HAX1 (HCLS1-associated protein X-1), Homo sapiens (entries 1 to 248 of 497)

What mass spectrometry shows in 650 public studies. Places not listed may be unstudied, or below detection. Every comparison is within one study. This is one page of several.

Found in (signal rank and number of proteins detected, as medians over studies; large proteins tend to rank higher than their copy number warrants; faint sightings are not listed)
- MAST109 cells	#960 of 8700 (1 study)
- Mast97 cells	#1000 of 8700 (1 study)
- KCNR cells	#1000 of 8700 (1 study)
- OV231 cells	#1100 of 7200 (1 study)
- VL-17A cells	#1100 of 6100 (1 study)
- skeletal muscle fibers	#740 of 2400 (3 studies, 130 to 1400)
- NCI-H23 cells	#1200 of 5400 (2 studies, 820 to 1500)
- prostate tumor orthograft (Homo sapiens with Mus musculus)	#940 of 3000 (1 study)
- left ventricle myocardium	#980 of 2800 (1 study)
- HEK293T cells (Homo sapiens with Human immunodeficiency virus 2)	#570 of 890 (1 study)
- 22Rv1 cells	#1400 of 5100 (8 studies, middle half 1100 to 1700)
- Flp-In T-REx 293 cells	#1800 of 8300 (1 study)
- HBLAK cells	#1000 of 2400 (1 study)
- ABC-1 cells	#1300 of 3300 (1 study)
- H1299 cells	#1900 of 7300 (3 studies, 1800 to 3000)
- LNCaP AI cells	#1900 of 6700 (1 study)
- hESC-derived organoids	#1900 of 7200 (1 study)
- stem cell-derived islets	#1600 of 4700 (1 study)
- SUM159PT cells	#1800 of 6000 (2 studies, 1400 to 2200)
- PEO1 cells	#1800 of 6300 (1 study)
- 1321N1 cells	#2500 of 11000 (1 study)
- medulloblastoma tumor	#2200 of 8300 (1 study)
- prostate cancer cells	#2200 of 8400 (2 studies, 1600 to 2800)
- heart left ventricle	#1800 of 5500 (3 studies, 1800 to 2400)
- LNCaP cells	#1700 of 5000 (8 studies, middle half 1500 to 2200)
- NCI-H1975 cells	#2200 of 7900 (1 study)
- BLM cells	#2200 of 7700 (1 study)
- naive pluripotent stem cells	#1700 of 4300 (1 study)
- KM12 cells	#2100 of 6700 (1 study)
- A2780 cells	#2200 of 7300 (3 studies, 2100 to 3400)
- LS174T cells	#2100 of 6000 (1 study)
- HEK293T cells	#2000 of 5500 (40 studies, middle half 1600 to 2400)
- CaOV3 cells	#1900 of 5000 (1 study)
- RERF-LC-KJ cells	#1600 of 3300 (1 study)
- liver spheroids	#2100 of 5900 (1 study)
- occipital artery	#1800 of 4200 (1 study)
- pancreatic cancer cells	#2200 of 6300 (3 studies, 1400 to 3200)
- JeKo-1 cells	#2100 of 5500 (1 study)
- HEK293T cells (Homo sapiens with Severe acute respiratory syndrome coronavirus 2)	#2000 of 5200 (1 study)
- NCI-H660 cells	#2800 of 9500 (1 study)
- cultured cancer cells	#2600 of 8300 (1 study)
- Purkinje cells	#1700 of 3400 (1 study)
- cortical organoids	#2200 of 6100 (1 study)
- SF188 cells	#1500 of 2800 (1 study)
- MEG-01 cells	#2500 of 7300 (2 studies, 2300 to 2600)
- subcutaneous adipose tissue	#1800 of 3900 (1 study)
- skin tumor	#2300 of 6500 (1 study)
- BE(2)-C cells	#2500 of 7400 (1 study)
- H441 cells	#2600 of 7700 (2 studies)
- T-ALL cells	#2500 of 7500 (1 study)
- induced pluripotent stem cells	#2600 of 7800 (13 studies, middle half 2200 to 3400)
- 143B cells	#2000 of 4500 (1 study)
- Huh7 xenograft tumor (Homo sapiens with Mus musculus)	#2000 of 4400 (1 study)
- pancreatic islets	#2300 of 5800 (2 studies, 2100 to 2400)
- OMM2.3 cells	#1700 of 3300 (1 study)
- glioblastoma primary cells	#1700 of 3200 (1 study)
- pancreatic β-like cell spheroids	#1500 of 2400 (1 study)
- MKL-1 cells (Homo sapiens with Merkel cell polyomavirus)	#1900 of 3900 (1 study)
- VM-Cub-1 cells	#1500 of 2400 (1 study)
- HL-60 cells	#2100 of 4800 (2 studies, 1500 to 2700)
- Huh7 cells	#2600 of 7500 (8 studies, middle half 2100 to 3400)
- OVCAR-3 cells	#2800 of 8700 (2 studies, 1700 to 4000)
- OV81.2 cells	#2600 of 7200 (1 study)
- MCF10A cells	#2600 of 7200 (5 studies, 1500 to 4400)
- N/TERT-1 keratinocytes	#2500 of 6900 (1 study)
- Jurkat cells	#2500 of 6300 (14 studies, middle half 1900 to 3000)
- NCI-H2030 cells	#2300 of 5600 (2 studies, 2000 to 2700)
- kidney tubules	#2200 of 5000 (1 study)
- PC-3 cells	#2600 of 6600 (8 studies, middle half 1900 to 2800)
- MCF-7 cells	#2500 of 6400 (19 studies, middle half 2300 to 2800)
- HEK293 cells	#2600 of 6800 (35 studies, middle half 2000 to 3100)
- neural progenitor cells	#2700 of 7300 (3 studies, 2400 to 5300)
- CD4+ T cells	#2800 of 7700 (2 studies, 1000 to 4500)
- left ventricle	#2200 of 5000 (5 studies, 1700 to 2600)
- A431 cells	#2800 of 8000 (2 studies, 2000 to 3700)
- cancer cell lines	#2700 of 6900 (2 studies, 1800 to 3600)
- fibroblasts	#2800 of 7600 (1 study)
- substantia nigra	#2300 of 5200 (1 study)
- Huh1 cells	#2500 of 5900 (2 studies)
- A375R cells	#2400 of 5600 (1 study)
- Huh7 cells (Homo sapiens with Severe acute respiratory syndrome coronavirus 2)	#2800 of 7600 (1 study)
- ReN-derived astrocytes	#1600 of 2300 (1 study)
- BT-549 cells	#2800 of 7200 (2 studies, 2600 to 3000)
- T-REx-293 cells	#2800 of 7100 (2 studies, 2600 to 2900)
- PLB-985 cells	#2500 of 5900 (1 study)
- A375 cells	#2600 of 6200 (10 studies, middle half 2400 to 2700)
- medulloblastoma	#2900 of 7700 (2 studies, 2200 to 3700)
- RPMI-8226 cells	#2600 of 6200 (2 studies, 2000 to 3200)
- KM12C cells	#2700 of 6800 (1 study)
- cerebellum	#2100 of 3800 (2 studies, 1700 to 2500)
- RC-K8 cells	#3000 of 7800 (1 study)
- MD55A3 cells	#2900 of 7700 (1 study)
- OE19 cells	#1900 of 3200 (1 study)
- hepatocytes	#2300 of 4800 (4 studies, 1700 to 2900)
- H460 cells	#2700 of 6500 (1 study)
- 293T cells	#2500 of 5400 (2 studies, 2000 to 2900)
- AMO-1 cells	#2400 of 5300 (1 study)
- brain	#2700 of 6300 (1 study)
- T47D cells	#2700 of 6400 (2 studies, 2500 to 2900)
- Ramos cells	#2700 of 6600 (3 studies, 2100 to 3300)
- SaOS-2 cells	#2800 of 7000 (1 study)
- exocrine pancreas	#2800 of 6700 (1 study)
- induced hepatocytes	#2600 of 5900 (1 study)
- 293T cells (Homo sapiens with Severe acute respiratory syndrome coronavirus 2)	#2900 of 7600 (1 study)
- glioblastoma stem cells	#1700 of 2500 (1 study)
- U-87 MG cells	#3000 of 7900 (2 studies, 2600 to 3500)
- neural stem cells	#3100 of 8400 (2 studies, 2800 to 3400)
- TT cells	#3100 of 8100 (1 study)
- DU145 cells	#2700 of 6200 (2 studies, 2400 to 3000)
- skeletal muscle	#2400 of 4600 (2 studies, 1400 to 3300)
- BT-474 cells	#3000 of 7700 (2 studies, 2900 to 3200)
- RH36 cells	#2300 of 4300 (1 study)
- K562 cells	#2700 of 6100 (19 studies, middle half 2200 to 3000)
- KM12SM cells	#2900 of 6700 (1 study)
- HAP1 cells	#2900 of 7100 (11 studies, middle half 2200 to 3600)
- cultured adipocytes	#2700 of 6000 (1 study)
- colorectal adenoma	#2800 of 6300 (2 studies, 2200 to 3300)
- trophectoderm-like cells	#3300 of 8600 (1 study)
- interventricular septum	#2600 of 5400 (1 study)
- heart	#2300 of 4300 (2 studies, 2200 to 2500)
- A549 cells (Homo sapiens with Influenza A virus)	#3300 of 8600 (3 studies, 1600 to 4700)
- bone marrow plasma cells	#2500 of 4900 (2 studies, 2100 to 2800)
- myocardium	#2700 of 6000 (1 study)
- primary hepatocytes	#2600 of 5400 (2 studies, 2400 to 2900)
- HT-1080 cells	#3300 of 8500 (2 studies, 2900 to 3700)
- SW480 cells	#3100 of 7400 (6 studies, 2200 to 3900)
- T2 cells	#2400 of 4700 (1 study)
- A549 cells	#3000 of 7100 (18 studies, middle half 2400 to 3600)
- NB1 cells	#3300 of 8300 (2 studies, 2900 to 3600)
- QBI-293 cells	#3000 of 7000 (1 study)
- SU.86.86 cells	#3200 of 7900 (1 study)
- frontal cortex	#2100 of 3300 (1 study)
- keratinocytes	#2500 of 4600 (2 studies, 2100 to 2800)
- prefrontal cortex	#3300 of 8500 (1 study)
- temporal cortex	#2500 of 4800 (2 studies, 2200 to 2800)
- UT-7 cells	#2800 of 5900 (1 study)
- articular chondrocytes	#3100 of 7200 (1 study)
- pluripotent stem cells	#2700 of 5600 (1 study)
- HEL92.1.7 cells	#2800 of 5800 (1 study)
- SK-MEL-147 cells	#3300 of 8000 (1 study)
- CHME3 cells	#2200 of 3800 (1 study)
- HepG2 cells	#3100 of 7000 (16 studies, middle half 2600 to 3200)
- THP-1 cells	#2900 of 6000 (9 studies, middle half 2800 to 3200)
- OVSAHO cells	#2600 of 5000 (1 study)
- SW620 cells	#3000 of 6800 (3 studies, 2700 to 3300)
- breast tumor	#2500 of 4700 (2 studies, 1800 to 3200)
- U937 cells	#2700 of 5400 (4 studies, 1500 to 4800)
- D283 Med cells	#3600 of 9600 (1 study)
- iPSC-derived neurons	#3300 of 8100 (3 studies, 3000 to 3600)
- HMC3 cells	#3300 of 8100 (2 studies, 1700 to 4900)
- MM.1S cells	#2800 of 5600 (8 studies, middle half 2400 to 3300)
- JHOC-5 cells	#3100 of 6900 (2 studies, 3000 to 3200)
- HepAD38 cells	#2500 of 4400 (1 study)
- HEK293 Flp-In cells	#3400 of 8400 (1 study)
- SIG-M5 cells	#2900 of 5800 (1 study)
- MFM223 and MDA-MB-231 cells	#3100 of 6900 (1 study)
- PL-21 cells	#2900 of 5700 (1 study)
- gastric cancer cell lines	#3300 of 7500 (1 study)
- iPSC-derived cardiomyocytes	#3000 of 6200 (5 studies, 2000 to 3500)
- KURAMOCHI cells	#2700 of 5100 (1 study)
- THP-1 macrophages	#2800 of 5500 (3 studies, 2800 to 3200)
- rectal cancer	#2400 of 4000 (1 study)
- A549-ACE2 cells (Homo sapiens with Severe acute respiratory syndrome coronavirus 2)	#2900 of 5700 (3 studies, 2200 to 4200)
- SK-N-BE(2)-C cells	#2600 of 4700 (1 study)
- iPSC-derived astrocytes	#3100 of 6800 (4 studies, 3000 to 3400)
- U2OS cells	#3200 of 6900 (10 studies, middle half 3000 to 3600)
- MIA PaCa-2 cells	#3200 of 6900 (4 studies, 2800 to 4600)
- WaGa cells (Homo sapiens with Merkel cell polyomavirus)	#2400 of 4000 (1 study)
- SET-2 cells	#3000 of 5900 (1 study)
- left atrium	#2800 of 5300 (1 study)
- right atrium	#2800 of 5200 (2 studies, 2600 to 3000)
- MDA-MB-468 cells	#3600 of 8800 (2 studies, 3400 to 3800)
- intestinal epithelial cell monolayers	#2900 of 5500 (1 study)
- Flp-In 293 cells	#3400 of 7700 (1 study)
- urinary bladder	#2600 of 4600 (1 study)
- NCI-H929 cells	#3600 of 8500 (1 study)
- kidney	#2600 of 4500 (3 studies, 2100 to 3300)
- HSC-6 cells	#2200 of 3200 (1 study)
- MM6 cells	#3000 of 5900 (1 study)
- CA1 region of hippocampus	#2800 of 5300 (1 study)
- LPS141 cells	#3500 of 8200 (1 study)
- H4 neuroglioma cells	#2300 of 3500 (1 study)
- SK-N-BE(2) cells (Homo sapiens with Human alphaherpesvirus 3)	#2900 of 5600 (1 study)
- NT2-D1 cells	#2700 of 4800 (1 study)
- cardiac microtissue	#2300 of 3300 (1 study)
- OE33 cells	#2900 of 5500 (1 study)
- SKM-1 cells	#3000 of 6000 (1 study)
- RS4;11 cells	#3000 of 5800 (1 study)
- LS180 cells	#4100 of 11000 (1 study)
- SNU-C5 cells (Homo sapiens with Escherichia coli)	#3800 of 9100 (1 study)
- PSN1 cells	#3700 of 8900 (1 study)
- Merkel cell carcinoma xenograft tumor (Homo sapiens with Mus musculus)	#4100 of 11000 (1 study)
- ChiPS4 cells	#2500 of 3900 (1 study)
- MOLT-4 cells	#3000 of 5600 (2 studies, 2700 to 3200)
- iPSC-derived macrophages	#3400 of 7200 (2 studies, 2700 to 4000)
- SK-MEL-28 cells	#4100 of 11000 (1 study)
- NB4 cells	#2800 of 4900 (2 studies, 2500 to 3100)
- SK-N-SH cells	#2300 of 3300 (1 study)
- RD cells	#3500 of 7700 (2 studies, 2600 to 4400)
- temporal artery	#2600 of 4200 (1 study)
- A549-ACE2 cells	#3000 of 5700 (3 studies, 2300 to 4000)
- SD-1 cells	#3000 of 5700 (1 study)
- endothelial colony forming cells	#3700 of 8300 (1 study)
- KYSE-270 cells	#3600 of 8300 (1 study)
- dentate gyrus	#2800 of 4900 (1 study)
- A549-ACE2 cells (Homo sapiens with Severe acute respiratory syndrome-related coronavirus)	#3000 of 5700 (1 study)
- SNU-C5 cells	#3600 of 8000 (1 study)
- T24 cells	#3200 of 6400 (2 studies, 1800 to 4600)
- metastatic pancreatic ductal adenocarcinoma tumor	#3400 of 7000 (1 study)
- DKFZ-BT66 cells	#3000 of 5700 (1 study)
- brain endothelial cells	#3700 of 8500 (1 study)
- WM239A cells	#3400 of 7200 (1 study)
- hippocampus	#3000 of 5300 (1 study)
- HMy2.C1R cells	#3600 of 7700 (1 study)
- KG-1 cells	#3200 of 6000 (1 study)
- SH-SY5Y cells	#3500 of 7500 (11 studies, middle half 2700 to 4200)
- bronchoalveolar lavage fluid	#2800 of 4600 (1 study)
- enteroids	#3200 of 6300 (1 study)
- induced neurons	#3600 of 7600 (3 studies, 3400 to 4700)
- liver	#3000 of 5200 (10 studies, middle half 2700 to 3400)
- SNU-423 cells	#3400 of 6600 (1 study)
- HEK293A cells	#2700 of 4400 (1 study)
- KMS-34 cells	#2800 of 4700 (1 study)
- IGROV1 cells	#3000 of 5200 (1 study)
- adrenal gland	#3400 of 6900 (2 studies, 2900 to 4000)
- perirhinal cortex	#2900 of 4900 (1 study)
- SW480 and SW620 cells	#2500 of 3700 (1 study)
- MDA-MB-231 cells	#3300 of 6400 (12 studies, middle half 2700 to 4200)
- Panc-1 cells	#3700 of 7800 (3 studies, 3500 to 5300)
- colon organoids	#3600 of 7500 (1 study)
- pancreatic tumor	#3800 of 8200 (2 studies, 3000 to 4600)
- OCI-AML3 cells	#3000 of 5200 (2 studies, 2500 to 3500)
- lymphoma cell lines	#4000 of 9100 (1 study)
- A549 cells (Homo sapiens with Influenza B virus)	#3100 of 5300 (1 study)
- ME-1 cells	#3200 of 5800 (1 study)
- Capan-2 cells	#3000 of 4900 (1 study)
- A549 cells (Homo sapiens with Simian adenovirus Y25 with Severe acute respiratory syndrome coronavirus 2)	#3400 of 6400 (1 study)
- stem cell-derived cerebral organoids	#3200 of 5600 (1 study)
- prostate cancer organoids	#3600 of 7100 (1 study)
- DLD-1 cells	#3400 of 6600 (5 studies, 2400 to 3800)
- HPAF-II cells	#3000 of 4900 (1 study)
- BeWo b30 cells	#2700 of 4000 (1 study)
- cerebral cortex	#3300 of 6100 (2 studies, 2300 to 4300)
- ES-2 cells	#2900 of 4800 (1 study)
- HFFF-TERT fibroblasts (Homo sapiens with Human betaherpesvirus 5)	#3700 of 7800 (1 study)
- iPSC-derived cortical neurons	#3100 of 5500 (2 studies, 2200 to 4000)
- HSMM-C3 cells	#2700 of 4100 (1 study)
- lung endothelial cells	#3900 of 8500 (1 study)